== Proteins released by unstimulated human blood neutrophils after nuclease digestion [1-319 of 638] ==

Neutrophils were isolated from the blood of healthy donors and kept for three hours in serum-free medium without any stimulus. Micrococcal nuclease was then added to free any extracellular DNA structures (neutrophil extracellular traps, NETs). The cells were spun off and the proteins in the supernatant were analysed. This material is the baseline against which stimulated NETs are compared, so it includes whatever untreated neutrophils release on their own.

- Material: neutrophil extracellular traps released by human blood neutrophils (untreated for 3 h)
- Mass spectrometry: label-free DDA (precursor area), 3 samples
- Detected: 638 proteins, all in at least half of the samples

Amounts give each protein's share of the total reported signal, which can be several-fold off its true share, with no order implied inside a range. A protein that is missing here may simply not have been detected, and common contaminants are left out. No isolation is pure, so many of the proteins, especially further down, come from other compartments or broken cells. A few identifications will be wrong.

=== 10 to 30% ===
symbol	name	usual_location
LYZ	Lysozyme C	secreted
S100A9	Protein S100-A9	secreted and cytoplasm
TMSB4X	Thymosin beta-4	cytoplasm and cytoskeleton

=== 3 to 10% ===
gene	description	usual_location
CAMP	Cathelicidin antimicrobial peptide	secreted and vesicle
ELANE	Neutrophil elastase	cytoplasmic vesicle and phagosome
MMP9	Matrix metalloproteinase-9	secreted and extracellular space
MPO	Myeloperoxidase	lysosome
S100A8	Protein S100-A8	secreted and cytoplasm

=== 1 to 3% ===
symbol	protein_name	usual_location
AZU1	Azurocidin	cytoplasmic granule membrane
CAT	Catalase	peroxisome
CTSG	Cathepsin G	cell membrane and cytoplasmic granule
ENO1	Alpha-enolase	cytoplasm and cell membrane
PGLYRP1	Peptidoglycan recognition protein 1	secreted and cytoplasmic granule
TKT	Transketolase	

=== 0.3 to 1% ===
gene	protein_name	usual_location
ARHGDIB	Rho GDP-dissociation inhibitor 2	cytoplasm and cytosol
CHIT1	Chitotriosidase-1	secreted and lysosome
CORO1A	Coronin-1A	cytoplasm and cytoskeleton
CRISP3	Cysteine-rich secretory protein 3	secreted
GAPDH	Glyceraldehyde-3-phosphate dehydrogenase	cytoplasm and cytosol
GPI	Glucose-6-phosphate isomerase	cytoplasm and secreted
GSN	Gelsolin	cytoplasm and cytoskeleton
HMGB2	High mobility group protein B2	nucleus and chromosome
HMGN2	Non-histone chromosomal protein HMG-17	nucleus and cytoplasm
LCN2	Neutrophil gelatinase-associated lipocalin	secreted and cytoplasmic granule lumen
LCP1	Plastin-2	cytoplasm and cytoskeleton
MMP8	Neutrophil collagenase	cytoplasmic granule and secreted
MSN	Moesin	cell membrane and cytoplasm
MYH9	Myosin-9	cytoplasm and cytoskeleton
PGAM1	Phosphoglycerate mutase 1	
PPIA	Peptidyl-prolyl cis-trans isomerase A	cytoplasm and secreted
PRTN3	Myeloblastin	cytoplasmic granule and secreted
RETN	Resistin	secreted
RNASE3	Eosinophil cationic protein	secreted
TPI1	Triosephosphate isomerase	cytoplasm

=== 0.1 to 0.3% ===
gene	description	usual_location
ACTB	Actin, cytoplasmic 1	cytoplasm and cytoskeleton
ALDOA	Fructose-bisphosphate aldolase A	cytoplasm and myofibril
ANXA3	Annexin A3	
ARG1	Arginase-1	cytoplasm and cytoplasmic granule
BASP1	Brain acid soluble protein 1	cell membrane and cell projection
BPI	Bactericidal permeability-increasing protein	secreted and cytoplasmic granule membrane
BST1	ADP-ribosyl cyclase/cyclic ADP-ribose hydrolase 2	cell membrane
CAP1	Adenylyl cyclase-associated protein 1	cell membrane
CDA	Cytidine deaminase	
CFL1	Cofilin-1	nucleus and cytoplasm
CFP	Properdin	secreted
CLC	Galectin-10	cytoplasm and cytosol
CR1	Complement receptor type 1	membrane
DMBT1	Scavenger receptor cysteine-rich domain-containing protein DMBT1	secreted
FCGR3B	Low affinity immunoglobulin gamma Fc region receptor III-B	cell membrane and secreted
FKBP1A	Peptidyl-prolyl cis-trans isomerase FKBP1A	cytoplasm and cytosol
FLNA	Filamin-A	cytoplasm and cell cortex
GRN	Progranulin	secreted and lysosome
H1-5	Histone H1.5	nucleus and chromosome
H2BC18	Histone H2B type 2-F	nucleus and chromosome
H3C1	Histone H3.1	nucleus and chromosome
H4C1	Histone H4	nucleus and chromosome
HMGB1	High mobility group protein B1	nucleus and chromosome
HNRNPK	Heterogeneous nuclear ribonucleoprotein K	cytoplasm and nucleus
HSPA1B	Heat shock 70 kDa protein 1B	cytoplasm and cytoskeleton
ITGAM	Integrin alpha-M	cell membrane and membrane raft
PFN1	Profilin-1	cytoplasm and cytoskeleton
PGK1	Phosphoglycerate kinase 1	cytoplasm and cytosol
PKM	Pyruvate kinase PKM	cytoplasm and nucleus
PSMB8	Proteasome subunit beta type-8	cytoplasm and nucleus
RNASE2	Non-secretory ribonuclease	lysosome and cytoplasmic granule
S100A11	Protein S100-A11	cytoplasm and nucleus
S100A12	Protein S100-A12	secreted and cytoplasm
S100A6	Protein S100-A6	nucleus and cytoplasm
SH3BGRL3	SH3 domain-binding glutamic acid-rich-like protein 3	cytoplasm and cytosol
TALDO1	Transaldolase	nucleus and cytoplasm
VIM	Vimentin	cytoplasm and cytoskeleton
WDR1	WD repeat-containing protein 1	cytoplasm and cytoskeleton

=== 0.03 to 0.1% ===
gene	name	usual_location
ACTN1	Alpha-actinin-1	cytoplasm and cytoskeleton
ACTR2	Actin-related protein 2	cytoplasm and cytoskeleton
ACTR3	Actin-related protein 3	cytoplasm and cytoskeleton
ANXA1	Annexin A1	nucleus and cytoplasm
ARHGDIA	Rho GDP-dissociation inhibitor 1	cytoplasm
C3	Complement C3	secreted and cell surface
CALM1	Calmodulin-1	cytoplasm and cytoskeleton
CAPZB	F-actin-capping protein subunit beta	cytoplasm and cytoskeleton
CD44	CD44 antigen	cell membrane and cell projection
CDC42	Cell division control protein 42 homolog	cell membrane and cytoplasm
CHI3L1	Chitinase-3-like protein 1	secreted and extracellular space
COL1A1	Collagen alpha-1(I) chain	secreted and extracellular space
COL1A2	Collagen alpha-2(I) chain	secreted and extracellular space
COTL1	Coactosin-like protein	cytoplasm and cytoskeleton
DEFA1	Neutrophil defensin 1	secreted
DEFA3	Neutrophil defensin 3	secreted
EFHD2	EF-hand domain-containing protein D2	membrane raft
F10	Coagulation factor X	secreted
G6PD	Glucose-6-phosphate 1-dehydrogenase	cytoplasm and cytosol
GDI2	Rab GDP dissociation inhibitor beta	cytoplasm and membrane
GSTO1	Glutathione S-transferase omega-1	cytoplasm and cytosol
GYG1	Glycogenin-1	cytoplasm and nucleus
H1-0	Histone H1.0	nucleus and chromosome
H1-4	Histone H1.4	nucleus and chromosome
HDGF	Hepatoma-derived growth factor	nucleus and cytoplasm
HMGB3	High mobility group protein B3	nucleus and chromosome
HMGN1	Non-histone chromosomal protein HMG-14	nucleus and cytoplasm
HNRNPA1	Heterogeneous nuclear ribonucleoprotein A1	nucleus and cytoplasm
HSPA8	Heat shock cognate 71 kDa protein	cytoplasm and melanosome
JCHAIN	Immunoglobulin J chain	secreted
LASP1	LIM and SH3 domain protein 1	cytoplasm and cell cortex
LDHA	L-lactate dehydrogenase A chain	cytoplasm
LILRA3	Leukocyte immunoglobulin-like receptor subfamily A member 3	secreted
LMNB1	Lamin-B1	nucleus
LSP1	Lymphocyte-specific protein 1	cell membrane
MDH1	Malate dehydrogenase, cytoplasmic	cytoplasm and cytosol
MIF	Macrophage migration inhibitory factor	secreted and cytoplasm
MNDA	Myeloid cell nuclear differentiation antigen	nucleus and cytoplasm
MUC5B	Mucin-5B	secreted
MVP	Major vault protein	cytoplasm and nucleus
NME2	Nucleoside diphosphate kinase B	cytoplasm and cell projection
OLFM4	Olfactomedin-4	secreted and extracellular space
OLR1	Oxidized low-density lipoprotein receptor 1	cell membrane and membrane raft
ORM1	Alpha-1-acid glycoprotein 1	secreted
PEBP1	Phosphatidylethanolamine-binding protein 1	cytoplasm
PGD	6-phosphogluconate dehydrogenase, decarboxylating	cytoplasm
PLBD1	Phospholipase B-like 1	lysosome
PLCG2	1-phosphatidylinositol 4,5-bisphosphate phosphodiesterase gamma-2	membrane raft
PRDX2	Peroxiredoxin-2	cytoplasm
PSAP	Prosaposin	lysosome and secreted
PTMA	Prothymosin alpha	nucleus
PTPN6	Tyrosine-protein phosphatase non-receptor type 6	cytoplasm and nucleus
PYGL	Glycogen phosphorylase, liver form	cytoplasm and cytosol
RAB11A	Ras-related protein Rab-11A	cell membrane and endosome membrane
S100A4	Protein S100-A4	secreted and nucleus
SELL	L-selectin	cell membrane
SOD1	Superoxide dismutase [Cu-Zn]	cytoplasm and nucleus
SPTA1	Spectrin alpha chain, erythrocytic 1	cytoplasm and cytoskeleton
STMN1	Stathmin	cytoplasm and cytoskeleton
THBS1	Thrombospondin-1	secreted and cell surface
TIMP2	Metalloproteinase inhibitor 2	secreted
TLN1	Talin-1	cell projection and ruffle membrane
TMSB10	Thymosin beta-10	cytoplasm and cytoskeleton
TNFRSF10C	Tumor necrosis factor receptor superfamily member 10C	cell membrane
UBA52	Ubiquitin-ribosomal protein eL40 fusion protein	cytoplasm and nucleus
VASP	Vasodilator-stimulated phosphoprotein	cytoplasm and cytoskeleton
VCL	Vinculin	cell membrane and cell junction
YWHAZ	14-3-3 protein zeta/delta	cytoplasm and melanosome

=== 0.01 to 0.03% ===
gene_name	protein_name	usual_location
A1BG	Alpha-1B-glycoprotein	secreted
ACAP1	Arf-GAP with coiled-coil, ANK repeat and PH domain-containing protein 1	recycling endosome membrane
ACTN4	Alpha-actinin-4	nucleus and cytoplasm
AK2	Adenylate kinase 2, mitochondrial	mitochondrion
ALOX15	Polyunsaturated fatty acid lipoxygenase ALOX15	cytoplasm and cytosol
ANPEP	Aminopeptidase N	cell membrane
ANXA11	Annexin A11	cytoplasm and melanosome
ANXA6	Annexin A6	cytoplasm and melanosome
APEX1	DNA repair nuclease/redox regulator APEX1	nucleus and nucleolus
APOBR	Apolipoprotein B receptor	cell membrane
ARPC1B	Actin-related protein 2/3 complex subunit 1B	cytoplasm and cytoskeleton
ARPC4	Actin-related protein 2/3 complex subunit 4	cytoplasm and cytoskeleton
B2M	Beta-2-microglobulin	secreted and cell surface
BIN2	Bridging integrator 2	cytoplasm and cell projection
CANX	Calnexin	endoplasmic reticulum and mitochondrion
CAPG	Macrophage-capping protein	nucleus and cytoplasm
CAPN1	Calpain-1 catalytic subunit	cytoplasm and cell membrane
CAPZA1	F-actin-capping protein subunit alpha-1	cytoplasm and cytoskeleton
CD177	CD177 antigen	cell membrane and membrane raft
CD300A	CMRF35-like molecule 8	cell membrane
CEACAM8	Cell adhesion molecule CEACAM8	cell membrane and cell surface
CFD	Complement factor D	secreted
CPPED1	Serine/threonine-protein phosphatase CPPED1	cytoplasm
CTBS	Di-N-acetylchitobiase	lysosome
CTSS	Cathepsin S	lysosome and secreted
CXCL2	C-X-C motif chemokine 2	secreted
CXCL8	Interleukin-8	secreted
DDT	D-dopachrome decarboxylase	cytoplasm
EEF1A1	Elongation factor 1-alpha 1	cytoplasm and nucleus
EPX	Eosinophil peroxidase	cytoplasmic granule
FCN1	Ficolin-1	secreted and cell membrane
FGL2	Fibroleukin	secreted
GCA	Grancalcin	cytoplasm and cytoplasmic granule membrane
GLRX	Glutaredoxin-1	cytoplasm
GMFG	Glia maturation factor gamma	
GNS	N-acetylglucosamine-6-sulfatase	lysosome
GSTP1	Glutathione S-transferase P	cytoplasm and mitochondrion
H1-10	Histone H1.10	nucleus and chromosome
H1-2	Histone H1.2	nucleus and chromosome
H2BC12	Histone H2B type 1-K	nucleus and chromosome
H2BC26	Histone H2B type 3-B	nucleus and chromosome
H2BC3	Histone H2B type 1-B	nucleus and chromosome
H2BC5	Histone H2B type 1-D	nucleus and chromosome
HCLS1	Hematopoietic lineage cell-specific protein	membrane and cytoplasm
HMGA1	High mobility group protein HMG-I/HMG-Y	nucleus and chromosome
HNRNPA2B1	Heterogeneous nuclear ribonucleoproteins A2/B1	nucleus and nucleoplasm
HNRNPC	Heterogeneous nuclear ribonucleoproteins C1/C2	nucleus
HPRT1	Hypoxanthine-guanine phosphoribosyltransferase	cytoplasm
HSP90AA1	Heat shock protein HSP 90-alpha	nucleus and cytoplasm
HSPA5	Endoplasmic reticulum chaperone BiP	endoplasmic reticulum and melanosome
ICAM3	Intercellular adhesion molecule 3	membrane
ITGB2	Integrin beta-2	cell membrane and membrane raft
LDHB	L-lactate dehydrogenase B chain	cytoplasm and mitochondrion
LGALS3	Galectin-3	cytoplasm and nucleus
LRG1	Leucine-rich alpha-2-glycoprotein	secreted
LTA4H	Leukotriene A-4 hydrolase	cytoplasm
MDH2	Malate dehydrogenase, mitochondrial	mitochondrion
MGAM	Maltase-glucoamylase	apical cell membrane
MYL6	Myosin light polypeptide 6	
NAMPT	Nicotinamide phosphoribosyltransferase	nucleus and cytoplasm
NAPRT	Nicotinate phosphoribosyltransferase	cytoplasm and cytosol
NCF1	Neutrophil cytosol factor 1	cytoplasm and cytosol
NCF4	Neutrophil cytosol factor 4	cytoplasm and cytosol
NPC2	NPC intracellular cholesterol transporter 2	secreted and endoplasmic reticulum
PADI4	Protein-arginine deiminase type-4	cytoplasm and nucleus
PARK7	Parkinson disease protein 7	cell membrane and cytoplasm
PDXK	Pyridoxal kinase	cytoplasm and cytosol
PECAM1	Platelet endothelial cell adhesion molecule	cell membrane and membrane raft
PIGR	Polymeric immunoglobulin receptor	cell membrane and secreted
PLCXD1	PI-PLC X domain-containing protein 1	cytoplasm
PLXNC1	Plexin-C1	membrane
PNP	Purine nucleoside phosphorylase	cytoplasm
PPIB	Peptidyl-prolyl cis-trans isomerase B	virion and endoplasmic reticulum
PRAM1	PML-RARA-regulated adapter molecule 1	
PRKACA	cAMP-dependent protein kinase catalytic subunit alpha	cytoplasm and cell membrane
PSMA1	Proteasome subunit alpha type-1	cytoplasm and nucleus
PSMA5	Proteasome subunit alpha type-5	cytoplasm and nucleus
PSMA6	Proteasome subunit alpha type-6	cytoplasm and nucleus
PTPRC	Receptor-type tyrosine-protein phosphatase C	cell membrane and membrane raft
PTX3	Pentraxin-related protein PTX3	secreted
QSOX1	Sulfhydryl oxidase 1	Golgi and secreted
RAB1B	Ras-related protein Rab-1B	cytoplasm and membrane
RHOA	Transforming protein RhoA	cell membrane and cytoplasm
RNASET2	Ribonuclease T2	secreted and lysosome
S100P	Protein S100-P	nucleus and cytoplasm
SERPINB1	Leukocyte elastase inhibitor	secreted and cytoplasm
SERPINB10	Serpin B10	nucleus and cytoplasm
SIRPB1	Signal-regulatory protein beta-1	cell membrane
SPTAN1	Spectrin alpha chain, non-erythrocytic 1	cytoplasm and cytoskeleton
SPTB	Spectrin beta chain, erythrocytic	cytoplasm and cytoskeleton
SRP9	Signal recognition particle 9 kDa protein	cytoplasm
STX7	Syntaxin-7	early endosome membrane
TBCA	Tubulin-specific chaperone A	cytoplasm and cytoskeleton
THRAP3	Thyroid hormone receptor-associated protein 3	nucleus and nucleoplasm
TMA7	Translation machinery-associated protein 7	
TPM3	Tropomyosin alpha-3 chain	cytoplasm and cytoskeleton
TPM4	Tropomyosin alpha-4 chain	cytoplasm and cytoskeleton
TXN	Thioredoxin	nucleus and cytoplasm
VAT1	Synaptic vesicle membrane protein VAT-1 homolog	cytoplasm and mitochondrion
VCP	Transitional endoplasmic reticulum ATPase	cytoplasm and cytosol
WIPF1	WAS/WASL-interacting protein family member 1	cytoplasmic vesicle and cytoplasm
YWHAB	14-3-3 protein beta/alpha	cytoplasm and melanosome
ZYX	Zyxin	cytoplasm and cytoskeleton

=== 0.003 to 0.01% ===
gene_name	name	usual_location
AK1	Adenylate kinase isoenzyme 1	cytoplasm
ARPC2	Actin-related protein 2/3 complex subunit 2	cytoplasm and cytoskeleton
ARPC3	Actin-related protein 2/3 complex subunit 3	cytoplasm and cytoskeleton
ARPC5	Actin-related protein 2/3 complex subunit 5	cytoplasm and cytoskeleton
ASAH1	Acid ceramidase	lysosome and secreted
CARD16	Caspase recruitment domain-containing protein 16	
CBX3	Chromobox protein homolog 3	nucleus
CD55	Complement decay-accelerating factor	cell membrane and secreted
CD93	Complement component C1q receptor	cell membrane
CLIC1	Chloride intracellular channel protein 1	nucleus and cytoplasm
CRISPLD2	Cysteine-rich secretory protein LCCL domain-containing 2	secreted
CTSZ	Cathepsin Z	lysosome
EEF1G	Elongation factor 1-gamma	
ERH	Enhancer of rudimentary homolog	nucleus
EZR	Ezrin	apical cell membrane and cell projection
FABP5	Fatty acid-binding protein 5	cytoplasm and nucleus
FAM107B	Protein FAM107B	
GLIPR2	Golgi-associated plant pathogenesis-related protein 1	Golgi
GSR	Glutathione reductase, mitochondrial	mitochondrion and cytoplasm
H1-3	Histone H1.3	nucleus and chromosome
H2AC20	Histone H2A type 2-C	nucleus and chromosome
H2BC14	Histone H2B type 1-M	nucleus and chromosome
H3-7	Histone H3-7	nucleus and chromosome
HINT1	Adenosine 5'-monophosphoramidase HINT1	cytoplasm and nucleus
HK3	Hexokinase-3	
HMGN5	High mobility group nucleosome-binding domain-containing protein 5	nucleus
HNRNPU	Heterogeneous nuclear ribonucleoprotein U	nucleus and chromosome
HP1BP3	Heterochromatin protein 1-binding protein 3	nucleus and chromosome
HSP90AB1	Heat shock protein HSP 90-beta	cytoplasm and melanosome
HSP90B1	Endoplasmin	endoplasmic reticulum and sarcoplasmic reticulum lumen
HSPE1	10 kDa heat shock protein, mitochondrial	mitochondrion
IGF2R	Cation-independent mannose-6-phosphate receptor	Golgi and endosome membrane
LMNB2	Lamin-B2	nucleus
MACROH2A1	Core histone macro-H2A.1	nucleus and chromosome
MTPN	Myotrophin	cytoplasm and nucleus
MYDGF	Myeloid-derived growth factor	secreted and endoplasmic reticulum
MYH8	Myosin-8	cytoplasm and myofibril
NHERF1	Na(+)/H(+) exchange regulatory cofactor NHE-RF1	cytoplasm and apical cell membrane
NIBAN1	Protein Niban 1	cytoplasm and membrane
NIT2	Omega-amidase NIT2	cytoplasm
NPM1	Nucleophosmin	nucleus and nucleolus
ORM2	Alpha-1-acid glycoprotein 2	secreted
PDIA3	Protein disulfide-isomerase A3	endoplasmic reticulum and melanosome
PF4	Platelet factor 4	secreted
PGM2	Phosphopentomutase	cytoplasm and cytosol
PLAUR	Urokinase plasminogen activator surface receptor	cell membrane and cell projection
PPP2R1A	Serine/threonine-protein phosphatase 2A 65 kDa regulatory subunit A alpha isoform	cytoplasm and nucleus
PRDX1	Peroxiredoxin-1	cytoplasm and melanosome
PRDX5	Peroxiredoxin-5, mitochondrial	mitochondrion and cytoplasm
PRG2	Bone marrow proteoglycan	secreted and cytoplasmic vesicle
PSMA2	Proteasome subunit alpha type-2	cytoplasm and nucleus
PSMA7	Proteasome subunit alpha type-7	cytoplasm and nucleus
PSMB9	Proteasome subunit beta type-9	cytoplasm and nucleus
PSMD9	26S proteasome non-ATPase regulatory subunit 9	
PTPRJ	Receptor-type tyrosine-protein phosphatase eta	cell membrane and cell projection
QDPR	Dihydropteridine reductase	
QPCT	Glutaminyl-peptide cyclotransferase	secreted
RAC2	Ras-related C3 botulinum toxin substrate 2	cytoplasm
RAN	GTP-binding nuclear protein Ran	nucleus and cytoplasm
RCSD1	CapZ-interacting protein	
RHOG	Rho-related GTP-binding protein RhoG	cell membrane
SDCBP	Syntenin-1	cell junction and focal adhesion
SIGLEC14	Sialic acid-binding Ig-like lectin 14	cell membrane
SNRPD3	Small nuclear ribonucleoprotein Sm D3	cytoplasm and cytosol
STOM	Stomatin	cell membrane and cytoplasm
SUMO2	Small ubiquitin-related modifier 2	nucleus and pml body
TCN1	Transcobalamin-1	secreted
TIMP1	Metalloproteinase inhibitor 1	secreted
TUBA1B	Tubulin alpha-1B chain	cytoplasm and cytoskeleton
TYMP	Thymidine phosphorylase	
UBE2L3	Ubiquitin-conjugating enzyme E2 L3	nucleus and cytoplasm
UBE2V1	Ubiquitin-conjugating enzyme E2 variant 1	nucleus
WARS1	Tryptophan--tRNA ligase, cytoplasmic	cytoplasm
WAS	Actin nucleation-promoting factor WAS	cytoplasm and cytoskeleton
YWHAG	14-3-3 protein gamma	cytoplasm and cytosol
YWHAH	14-3-3 protein eta	

The most abundant proteins are classic neutrophil granule and cytosolic antimicrobial proteins: the S100A8/S100A9 pair (calprotectin), lysozyme, cathelicidin, myeloperoxidase, MMP9, neutrophil elastase, cathepsin G, azurocidin and proteinase 3. Histones and HMG proteins are detected but rank well below the granule proteins, which suggests degranulation rather than chromatin release makes up most of the baseline material. Eosinophil cationic protein points to a small eosinophil admixture in the isolated granulocytes.